Title: DDX17 (RNA helicase), Bos taurus

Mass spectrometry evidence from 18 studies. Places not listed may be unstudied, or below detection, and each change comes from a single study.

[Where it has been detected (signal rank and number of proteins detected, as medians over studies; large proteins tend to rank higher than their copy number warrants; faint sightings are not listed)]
blastocyst [#150 of 2200 (2 studies)]
arcuate nucleus [#220 of 4300 (1 study)]
anterior pituitary [#230 of 3800 (1 study)]
rumen epithelium [#230 of 3000 (1 study)]
endometrial epithelial cells [#260 of 1700 (1 study)]
cumulus cells [#300 of 2100 (1 study)]
testis [#440 of 4400 (1 study)]
MDBK cells [#400 of 3100 (1 study)]
granulosa cells [#490 of 4100 (1 study)]
kidney [#560 of 5200 (1 study)]
MDBK cells (Bos taurus with Caprine alphaherpesvirus 1) [#440 of 3100 (1 study)]
oocytes [#290 of 560 (1 study)]
submandibular gland [#830 of 3100 (1 study)]
myoblasts [#1100 of 4800 (1 study)]
corpus luteum [#690 of 1700 (1 study)]

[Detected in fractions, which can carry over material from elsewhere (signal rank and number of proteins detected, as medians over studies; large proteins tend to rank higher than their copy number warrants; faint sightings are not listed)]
endometrium, decellularized extracellular matrix [#320 of 1900 (1 study)]
ovarian cortex, decellularized extracellular matrix [#430 of 1900 (1 study)]
oviduct, decellularized extracellular matrix [#550 of 2500 (1 study)]
uterine fluid, extracellular vesicles [#570 of 2100 (1 study)]

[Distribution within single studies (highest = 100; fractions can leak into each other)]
blastocyst 100, 8-12 cell embryo 5
endometrium decellularized extracellular matrix 100, ovarian cortex decellularized extracellular matrix 69, oviduct decellularized extracellular matrix 60, ovarian medulla decellularized extracellular matrix 44

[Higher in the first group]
pools of 4 in vivo-developed embryos from Holstein donor cows | blastocyst vs 8-12 cell stage | 8.1× (n=4)

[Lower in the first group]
corpus luteum of German Fleckvieh dairy cows | estrous cycle day 8-12 vs day 5-7 | 1.9× (n=8)

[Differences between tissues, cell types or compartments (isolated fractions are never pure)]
Bos taurus decellularized extracellular matrix | endometrium vs oviduct | 1.7× higher (n=10)
Bos taurus decellularized extracellular matrix | ovarian cortex vs ovarian medulla | 1.6× higher (n=10)